Drosophila melanogaster Dmel\CG7900 Amidase domain-containing protein

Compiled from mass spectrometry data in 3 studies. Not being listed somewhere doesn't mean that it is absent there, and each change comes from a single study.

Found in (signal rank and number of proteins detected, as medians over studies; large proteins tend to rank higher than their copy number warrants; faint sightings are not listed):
• prepupa  #2600 of 6900 (1 study)
• larva  #2600 of 5100 (2 studies, 2100 to 3000)

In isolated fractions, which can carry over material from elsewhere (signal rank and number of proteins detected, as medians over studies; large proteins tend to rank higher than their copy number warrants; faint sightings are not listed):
• S2 cells, lipid droplets  #840 of 4100 (1 study)